**PPP4R4 Protein phosphatase 4 regulatory subunit 4 in Sus scrofa**

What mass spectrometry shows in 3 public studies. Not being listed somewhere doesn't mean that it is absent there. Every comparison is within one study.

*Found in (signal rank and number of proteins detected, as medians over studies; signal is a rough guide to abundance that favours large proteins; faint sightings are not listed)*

- oocytes — #250 of 1700 (1 study)
- longissimus dorsi muscle — #1300 of 5100 (1 study)
- pancreas — #3600 of 6900 (1 study)